# 4-hydroxy-tetrahydrodipicolinate reductase (dapB1), Clostridioides difficile [Q17ZX1]

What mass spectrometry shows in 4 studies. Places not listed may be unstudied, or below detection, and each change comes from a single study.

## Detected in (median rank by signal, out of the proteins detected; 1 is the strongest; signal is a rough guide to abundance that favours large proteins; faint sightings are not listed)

cultured cells | rank 250 of 1600 (3 studies, 190 to 1000)
cultured cells (Clostridioides difficile with Agathobacter rectalis) | rank 480 of 1700 (1 study)

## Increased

Clostridioides difficile 630 grown anaerobically in mGAM medium; co-culture with Agathobacter rectalis vs mono-culture: 2.8× (n=4)

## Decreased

spores of Clostridioides difficile 630 vs vegetative cells of Clostridioides difficile 630 grown in culture; spores vs vegetative cells: 1.7× (n=3)